# Mus musculus Filamin-binding LIM protein 1 (Fblim1)

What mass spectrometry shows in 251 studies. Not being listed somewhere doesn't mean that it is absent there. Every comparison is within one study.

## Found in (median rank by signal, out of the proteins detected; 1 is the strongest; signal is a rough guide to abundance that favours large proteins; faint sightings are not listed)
  aortic root | no. 86 of 2400 (1 study)
  aorta | no. 120 of 2800 (6 studies, 77 to 470)
  thoracic aorta | no. 150 of 4400 (2 studies, 140 to 160)
  aortic arch | no. 220 of 1900 (2 studies, 220 to 230)
  superior mesenteric artery | no. 290 of 2400 (1 study)
  iKras PDAC cells | no. 680 of 5100 (1 study)
  renal proximal tubule cells | no. 440 of 2000 (1 study)
  mesangial cells | no. 600 of 3500 (1 study)
  small mesenteric artery | no. 400 of 1100 (1 study)
  kidney glomerulus | no. 1200 of 8800 (1 study)
  AML12 cells | no. 820 of 4100 (3 studies, 740 to 3200)
  glomeruli | no. 1300 of 9700 (1 study)
  small cell lung cancer cells | no. 1200 of 5700 (1 study)
  left ventricle | no. 1000 of 4700 (6 studies, 870 to 1800)
  middle cerebral artery | no. 510 of 1100 (1 study)
  right ventricle | no. 1100 of 4800 (4 studies, 1000 to 1300)
  circle of Willis | no. 1100 of 4000 (1 study)
  cortical astrocytes | no. 1400 of 6500 (1 study)
  heart | no. 1000 of 3400 (33 studies, middle half 730 to 1500)
  left atrium | no. 1300 of 5300 (2 studies, 1000 to 1500)
  reprogrammed hepatocytes | no. 1100 of 3800 (1 study)
  heart infarct border zone | no. 980 of 2900 (1 study)
  heart left ventricle | no. 1200 of 3500 (6 studies, 800 to 2900)
  lung adenocarcinoma cells | no. 1500 of 5500 (1 study)
  cardiomyocytes | no. 1300 of 3900 (2 studies, 1200 to 1400)
  right atrium | no. 1600 of 5500 (2 studies, 840 to 2300)
  embryonic stem cells | no. 1500 of 5000 (23 studies, middle half 1200 to 2200)
  glomerulus | no. 1500 of 5100 (4 studies, 520 to 2400)
  lymph node fibroblastic reticular cells | no. 1200 of 2800 (1 study)
  MPC3 cells | no. 1100 of 2500 (1 study)
  jejunum | no. 1900 of 6700 (2 studies)
  cecum | no. 1500 of 4200 (1 study)
  lung | no. 1800 of 5800 (15 studies, middle half 1300 to 2500)
  lung fibroblasts | no. 2000 of 7100 (1 study)
  BV-2 cells | no. 1900 of 6100 (4 studies, 1300 to 3400)
  podocytes | no. 2200 of 7400 (1 study)
  intestine | no. 2300 of 7600 (3 studies, 1600 to 2400)
  GT1-7 cells | no. 1700 of 4200 (1 study)
  embryonic fibroblasts | no. 2200 of 6500 (18 studies, middle half 1600 to 2600)
  colon epithelial cells | no. 2200 of 6800 (3 studies, 2000 to 2400)
  pluripotent stem cells | no. 2300 of 7000 (1 study)
  cardiac outflow tract | no. 2200 of 6200 (1 study)
  fibroblasts | no. 2600 of 7900 (1 study)
  stomach | no. 2600 of 8000 (2 studies, 2300 to 2900)
  macrophages | no. 2200 of 5500 (2 studies, 1700 to 2600)
  gonadal white adipocytes | no. 2600 of 7600 (1 study)
  IMG microglial cells | no. 2600 of 7700 (2 studies, 2400 to 2800)
  pericytes | no. 2100 of 5000 (1 study)
  bEnd.3 cells | no. 2200 of 5300 (2 studies, 1500 to 2900)
  NIH-3T3 cells | no. 2400 of 6200 (2 studies, 980 to 3900)
  intestinal organoids | no. 2100 of 4600 (3 studies, 1100 to 3900)
  colon epithelium (Mus musculus with Citrobacter rodentium) | no. 2500 of 6300 (1 study)
  gastruloids | no. 2300 of 5000 (1 study)
  mIMCD-3 cells | no. 2300 of 5100 (2 studies, 1500 to 3100)
  mast cells | no. 2700 of 6600 (1 study)
  immortalized bone marrow-derived macrophages | no. 1900 of 3500 (3 studies, 1900 to 2100)
  LM3 cells | no. 2500 of 5800 (1 study)
  CLU177 cells | no. 2100 of 4100 (1 study)
  colon | no. 2000 of 3400 (9 studies, middle half 1800 to 2600)
  distal colon | no. 2700 of 6000 (1 study)
  Hoxb8-derived macrophages | no. 2500 of 5100 (2 studies, 2200 to 2700)
  kidney medullary cells | no. 2300 of 4200 (1 study)
  proximal colon | no. 2700 of 5900 (1 study)
  epididymal white adipose tissue | no. 2900 of 6700 (2 studies, 2300 to 3500)
  N9 microglia | no. 2900 of 6300 (1 study)
  small intestine | no. 2800 of 6000 (2 studies, 2700 to 2900)
  bone marrow-derived macrophages | no. 2900 of 6300 (5 studies, 2200 to 3400)
  cultured microglia | no. 3000 of 7000 (1 study)
  skin fibroblasts | no. 2700 of 5400 (1 study)
  ileum | no. 2900 of 6100 (1 study)
  visceral adipose tissue | no. 3000 of 6400 (2 studies, 2300 to 3700)
  colon (Mus musculus with Citrobacter rodentium) | no. 2600 of 4700 (1 study)
  KP-1 cells | no. 2300 of 3600 (1 study)
  hepatoma cells | no. 3500 of 8600 (1 study)
  brain endothelial cells | no. 2700 of 4900 (2 studies, 2400 to 3100)
  intestinal epithelial cells | no. 3300 of 7300 (1 study)
  embryo | no. 2900 of 5700 (1 study)
  pancreatic cancer cells | no. 3300 of 7100 (1 study)
  C2C12 cells | no. 3100 of 6100 (2 studies, 3000 to 3200)
  E0771 cells | no. 3100 of 6000 (1 study)
  osteoclasts | no. 2300 of 3400 (1 study)
  blastocyst | no. 2600 of 4200 (1 study)
  subcutaneous adipose tissue | no. 3200 of 6200 (2 studies, 2600 to 3800)
  CGR8 cells | no. 3100 of 6000 (1 study)
  kidney | no. 3300 of 6300 (12 studies, middle half 2900 to 3600)
  sublingual gland | no. 2600 of 3900 (1 study)
  intestinal crypts | no. 2700 of 4100 (1 study)
  ovary | no. 3800 of 7900 (1 study)
  Paneth cells | no. 2900 of 4600 (1 study)
  primary myoblasts | no. 3300 of 6000 (1 study)
  small intestine epithelium | no. 2800 of 4200 (2 studies, 2300 to 3400)
  posterior presomitic mesoderm | no. 3700 of 7400 (1 study)
  peritoneal macrophages | no. 3600 of 6800 (1 study)
  Paneth cells (Mus musculus with Salmonella enterica) | no. 3000 of 4600 (1 study)
  brown adipose tissue | no. 3500 of 6000 (3 studies, 3300 to 3900)
  pancreatic islets | no. 3500 of 5500 (1 study)
  large intestine | no. 4000 of 7300 (1 study)
  lung tumor | no. 3500 of 5500 (1 study)
  muscle stem cells | no. 3900 of 6900 (1 study)
  C2C12 myotubes | no. 3500 of 5300 (2 studies, 2500 to 4500)
  NSC-34 cells | no. 3800 of 6300 (1 study)
  spleen | no. 4300 of 7800 (8 studies, middle half 3800 to 4600)
  embryo head | no. 4200 of 7400 (1 study)
  Hepa 1-6 cells | no. 4300 of 7800 (1 study)
  anterior presomitic mesoderm | no. 4200 of 7500 (1 study)
  CD8+ T cells | no. 4600 of 7700 (1 study)
  diaphragm | no. 4100 of 6100 (1 study)
  somites | no. 4800 of 7500 (1 study)
  ML-1 cells | no. 4800 of 7000 (1 study)
  spermatogonia | no. 5000 of 7300 (1 study)

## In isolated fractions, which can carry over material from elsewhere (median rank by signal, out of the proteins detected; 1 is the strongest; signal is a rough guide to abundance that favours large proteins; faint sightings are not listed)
  brain microvessels, microvascular fragments | no. 710 of 9100 (1 study)
  iKras PDAC cells, RNA-bound proteins (OOPS interface) | no. 350 of 2200 (1 study)
  lung, extracellular vesicles | no. 480 of 3600 (1 study)
  iKras PDAC cells, OOPS organic phase | no. 560 of 2600 (1 study)
  lung, nuclear extract | no. 1200 of 7400 (1 study)
  heart, membranes | no. 1300 of 4900 (1 study)
  embryonic stem cells, chromatin | no. 1500 of 5700 (2 studies, 970 to 2000)
  kidney, nuclear extract | no. 2000 of 7200 (1 study)

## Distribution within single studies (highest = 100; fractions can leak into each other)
  left ventricle 100, right ventricle 94, left atrium 46, right atrium 21
  mesangial cells 100, glomerular endothelial cells 5
  BV-2 cells 100, cultured microglia 23, microglia 4
  heart 100, small intestine 46, large intestine 28, lung 26, down to gonadal adipose tissue 11
  posterior presomitic mesoderm 100, anterior presomitic mesoderm 74, somites 48

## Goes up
  blastocyst vs full-grown oocyte — blastocysts from C57BL/6J female x PWK/PhJ male mice, cultured in vitro from 8-cell embryos vs full-grown oocytes of C57BL/6J female mice — quantified only in Blastocyst (n=2)
  Compound 27 Elovl1 inhibitor (5 days) vs vehicle — cytoplasmic fraction of bone marrow cells from INR leukemic mice co-cultured with bone marrow endothelial cells — 2.5x (n=3)
  Compound 27 Elovl1 inhibitor (7 days) vs vehicle — membrane fraction of bone marrow cells from INR leukemic mice co-cultured with bone marrow endothelial cells — 2.1x (n=3)
  serum/LIF steady state vs 2iL ground state — mouse E14Tg2a embryonic stem cells — 1.6x (n=3)
  CHIR99021 only (PD0325901 withdrawn) for 1 day vs 2iL — mouse E14Tg2a embryonic stem cells — 1.6x (n=3)
  Barth syndrome model vs wild type, both given solvent — heart tissue of mice — 2x (n=3)
  unilateral ureteral obstruction vs sham operation — kidney of adult mice — quantified only in UUO (n=5)
  sepsis-associated acute kidney injury vs sepsis without kidney injury, both 24 h after LPS — kidney of adult male C57BL/6 mice — 1.5x (n=6)
  CDAHFD vs regular chow — liver of mice — 1.8x (n=6)
  CCl4 vs olive oil control — liver of male C57BL/6 mice — 3.3x (n=3)
  hepatocyte Tsc1 knockout vs wild type — livers of adult female mice after 24 h fasting — 1.6x (n=4)
  hepatocyte Tsc1 knockout with RagA GTP vs wild type — livers of adult female mice after 24 h fasting — 3.2x (n=4)
  hepatocyte-specific Atg7 knockout vs control — cytoplasmic fraction of livers from 3-month-old C57BL/6 mice — 4.8x
  14-week-old vs 4-week-old females — sciatic nerve of C57BL/6J mice — 3.7x (n=3)
  spared nerve injury vs sham surgery, 7 days after — sciatic nerve of 4-week-old female mice — 1.7x (n=6)

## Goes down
  high-fat diet vs normal chow diet — aorta arch of adult male Ldlr-/- mice — 1.6x (n=5)
  angiotensin II infusion vs saline — aorta segments of adult male Apoe-/- mice — 1.8x (n=48)
  angiotensin II infusion vs saline — aorta segments of adult male Ldlr-/- mice — 1.7x (n=48)
  high-fat diet vs regular chow diet, 6 months — aorta of Ldlr-deficient mice — 1.5x (n=4)
  FOXO inhibitor vs none, both under mTOR inhibitor for 2 days — single pre-implantation mouse embryos — 2x (n=5)
  wild-type C. rodentium-attached cells (6 dpi) vs uninfected — EpCAM+ colonic epithelial cells sorted from distal colon of C57BL/6 mice — 2.5x (n=3)
  CRM12 C. rodentium-attached cells (6 dpi) vs uninfected — EpCAM+ colonic epithelial cells sorted from distal colon of C57BL/6 mice — 2.2x (n=3)
  ZNG1 mutant vs wild type, both with Beng50 — cultured mouse cells with mutant ZNG1 vs cultured mouse cells with wild-type ZNG1 — 1.7x (n=4)
  CYLD-deficient vs wild-type, day 4 of reprogramming — mouse embryonic fibroblasts and early iPSC colonies during reprogramming with Yamanaka factors — 1.8x (n=3)
  day 3 vs day 0 of reprogramming, wild-type — mouse embryonic fibroblasts and early iPSC colonies during reprogramming with Yamanaka factors — 4.7x (n=3)
  day 3 vs day 0 of reprogramming, CYLD-deficient — mouse embryonic fibroblasts and early iPSC colonies during reprogramming with Yamanaka factors — 2x (n=3)
  Lonp1 siRNA knockdown (48 h) vs non-targeting siRNA — immortalized mouse embryonic fibroblasts — 1.5x (n=3)
  Lonp1 siRNA knockdown vs non-targeting siRNA, both in Clpp knockout cells — immortalized mouse embryonic fibroblasts — 1.8x (n=3)
  24 h of epiblast-like cell induction vs untreated — mouse embryonic stem cells (E14TG2a) differentiated towards epiblast-like cells — 1.9x (n=4)
  48 h of epiblast-like cell induction vs untreated — mouse embryonic stem cells (E14TG2a) differentiated towards epiblast-like cells — 5.8x (n=4)
  72 h of epiblast-like cell induction vs untreated — mouse embryonic stem cells (E14TG2a) differentiated towards epiblast-like cells — 5x (n=4)
  epiblast-like stem cells (72 h) vs 2iL ground state — mouse E14Tg2a embryonic stem cells — 1.9x (n=3)
  PD0325901 only (CHIR99021 withdrawn) for 3 days vs 2iL — mouse E14Tg2a embryonic stem cells — 1.9x (n=3)
  2i + LIF medium vs serum + LIF medium — chromatin purified by SPACE from 46C mouse embryonic stem cells — 2x (n=2)
  epiblast-like cells (48 h differentiation) vs naive embryonic stem cells, both wild type — epiblast-like cells differentiated for 48 h from mouse J1 embryonic stem cells vs naive mouse J1 embryonic stem cells cultured in 2i/LIF — 2.5x (n=3)
  48 h vs 0 h — mouse embryonic stem cell-derived gastruloids — 2.2x (n=3)
  72 h vs 0 h — mouse embryonic stem cell-derived gastruloids — 2.9x (n=3)
  96 h vs 0 h — mouse embryonic stem cell-derived gastruloids — 2.2x (n=3)
  120 h vs 0 h — mouse embryonic stem cell-derived gastruloids — 3.8x (n=3)
  Kras G12D induction (doxycycline 24 h) vs uninduced — RNA-crosslinked protein interface fraction (OOPS) of mouse iKras pancreatic ductal adenocarcinoma cells — 2.1x (n=6)
  LPS (24 h) vs untreated, in Kdm5b knockout cells — immortalized adult-derived mouse microglial (IMG) cells — 1.7x (n=3)
  4 weeks vs 1 week of age — kidney of C57BL/6J mice — 1.9x (n=10)
  NPLC0393 vs no NPLC0393, both with CCl4 — liver of male C57BL/6 mice — 2.4x (n=3)
  24 h 2D culture of primary hepatocytes vs whole liver — primary hepatocytes isolated from liver of adult male C57BL/6NTac mice and 2D-cultured vs liver of adult male C57BL/6NTac mice — quantified only in Liver (n=8)
  retinoic acid (36 h) vs untreated — in vitro cultured undifferentiated spermatogonia from mouse testis — 1.8x (n=3)

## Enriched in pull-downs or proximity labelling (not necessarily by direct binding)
  anti-GR pull-down vs IgG pull-down, in wild-type cells — anti-GR ChIP pull-downs from mouse embryonic fibroblasts — quantified only in wild-type GR (n=3)
  EU-labelled vs no-EU control, 0 h of NANOG degradation — EU-RNA click-chemistry pull-downs from mouse embryonic stem cells — quantified only in EU 0 h (n=3)
  BirA*-LPP proximity labelling vs BirA* alone — streptavidin pull-downs of biotinylated proteins from mouse im-PSC-C2 pancreatic fibroblasts — quantified only in LPP bait (n=3)
  BirA*-ponsin proximity labelling vs BirA* alone — streptavidin pull-downs of biotinylated proteins from mouse im-PSC-C2 pancreatic fibroblasts — quantified only in Ponsin bait (n=3)
  BirA*-TRIP6 proximity labelling vs BirA* alone — streptavidin pull-downs of biotinylated proteins from mouse im-PSC-C2 pancreatic fibroblasts — quantified only in TRIP6 bait (n=3)
  BirA*-zyxin proximity labelling vs BirA* control — streptavidin pull-downs of biotinylated proteins from mouse im-PSC-C2 pancreatic fibroblasts — 7.2x (n=3)

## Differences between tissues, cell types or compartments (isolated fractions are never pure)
  kidney vs liver, ZT7 — Mus musculus nuclear extract — 8.5x higher (n=3)
  left atrium vs left ventricle — heart tissue of mice — 2.2x lower (n=3)
  Lgr5-high cells vs Lgr5-low cells — Mus musculus — 1.5x lower (n=12)
  lung vs liver, ZT7 — Mus musculus nuclear extract — 21x higher (n=3)
  mesangial cells vs endothelial cells — Mus musculus — 17x higher (n=5)
  right atrium vs right ventricle — heart tissue of mice — 4.5x lower (n=3)
  epithelial cell-enriched fraction vs whole jejunum tissue — Mus musculus — 1.6x lower (n=9)

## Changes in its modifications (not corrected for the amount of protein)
  S193 phosphorylation (Q71FD7): 450 mOsm/l medium vs 350 mOsm/l control, both at 37 °C — quiescent primary lung fibroblasts from mice, grown to confluence in culture — 1.5x lower (n=2)
  S193 phosphorylation (Q71FD7): 32 °C vs 37 °C, both in 350 mOsm/l medium — quiescent primary lung fibroblasts from mice, grown to confluence in culture — 1.4x lower (n=2)